**VARS2 – Valyl-tRNA synthetase 2, mitochondrial, Chlorocebus sabaeus**

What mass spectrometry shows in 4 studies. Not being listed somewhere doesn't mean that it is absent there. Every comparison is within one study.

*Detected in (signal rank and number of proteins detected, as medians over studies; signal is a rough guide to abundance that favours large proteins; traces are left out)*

• Vero E6 cells [no. 2700 of 5100 (2 studies, 1900 to 3500)]
• Vero E6 cells (Chlorocebus sabaeus with Severe acute respiratory syndrome coronavirus 2) [no. 2500 of 4400 (3 studies, 2500 to 3300)]
• COS-7 cells [no. 5400 of 7900 (1 study)]